# Aminopeptidase (NPEPPS) in Sus scrofa [A0A5G2QES1]

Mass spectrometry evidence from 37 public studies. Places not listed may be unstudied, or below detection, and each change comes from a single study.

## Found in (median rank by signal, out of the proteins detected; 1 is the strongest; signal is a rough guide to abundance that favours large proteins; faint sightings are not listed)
• caudate nucleus | rank 120 of 5100 (1 study)
• cerebral cortex | rank 120 of 4600 (1 study)
• right ventricle | rank 290 of 5000 (1 study)
• left ventricle | rank 310 of 5000 (1 study)
• small intestine submucosa | rank 160 of 1300 (1 study)
• left atrium | rank 320 of 5200 (1 study)
• IPEC-J2 cells | rank 210 of 2000 (1 study)
• IPEC-J2 cells (Sus scrofa with Salmonella enterica) | rank 220 of 2100 (1 study)
• right atrium | rank 360 of 5200 (1 study)
• anterior pituitary cells | rank 430 of 6400 (1 study)
• lung lower lobe | rank 310 of 3200 (1 study)
• lung upper lobe | rank 300 of 2900 (1 study)
• endometrium | rank 390 of 5100 (1 study)
• airway leukocytes | rank 270 of 2400 (1 study)
• kidney | rank 340 of 3300 (1 study)
• pancreatic ductal organoids | rank 540 of 8300 (1 study)
• longissimus dorsi muscle | rank 440 of 5100 (1 study)
• pancreas | rank 530 of 6500 (2 studies, 380 to 680)
• stomach fundus | rank 370 of 2400 (1 study)
• granulosa cells | rank 520 of 3700 (2 studies, 490 to 550)
• heart | rank 320 of 1400 (1 study)
• lung | rank 580 of 4200 (2 studies, 340 to 820)
• peripheral blood mononuclear cells | rank 490 of 2800 (1 study)
• distal colon | rank 520 of 3200 (1 study)
• stomach pylorus | rank 510 of 3000 (1 study)
• jejunum | rank 340 of 1300 (1 study)
• lung | rank 670 of 4600 (1 study)
• jejunum (Sus scrofa domesticus with Porcine epidemic diarrhea virus) | rank 350 of 1300 (1 study)
• ileum | rank 580 of 3300 (1 study)
• fermented sausage (Sus scrofa with Lactococcus lactis) | rank 440 of 1900 (1 study)
• jejunum | rank 630 of 3500 (1 study)
• duodenum | rank 670 of 3500 (1 study)
• skeletal muscle | rank 520 of 1900 (2 studies, 390 to 640)
• cecum | rank 720 of 3500 (1 study)
• heart left ventricle | rank 610 of 2400 (2 studies, 460 to 760)
• artery | rank 580 of 2100 (1 study)
• vocal fold | rank 520 of 1600 (1 study)
• proximal colon | rank 800 of 3500 (1 study)
• liver | rank 880 of 3700 (2 studies, 580 to 1200)
• breast | rank 690 of 2200 (1 study)
• sperm | rank 580 of 1500 (2 studies, 230 to 940)
• heart | rank 800 of 2400 (1 study)
• skeletal muscle | rank 520 of 780 (1 study)
• sperm | rank 920 of 1700 (1 study)

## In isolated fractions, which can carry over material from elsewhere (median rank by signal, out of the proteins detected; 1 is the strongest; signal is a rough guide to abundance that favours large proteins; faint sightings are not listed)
• seminal plasma, extracellular vesicles | rank 360 of 1800 (1 study)
• liver, cytosol | rank 310 of 1300 (1 study)
• artery, decellularized extracellular matrix | rank 500 of 2400 (1 study)
• kidney, cytosol | rank 420 of 1600 (1 study)
• gastric parietal cells, stimulation-associated vesicles | rank 580 of 2400 (1 study)
• gastric parietal cells, tubulovesicles | rank 680 of 2400 (1 study)

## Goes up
• blood plasma of female Yorkshire pigs depleted of abundant proteins, 36 h into the experiment | abdominal sepsis with early APRV vs sham laparotomy | 3.3× (n=4)
• longissimus dorsi muscle of large-body Lijiang pigs | 6 months vs 0 months old, large-body Lijiang pigs | 1.8× (n=3)
• longissimus dorsi muscle of small-body Lijiang pigs | 6 months vs 0 months old, small-body Lijiang pigs | 2.7× (n=3)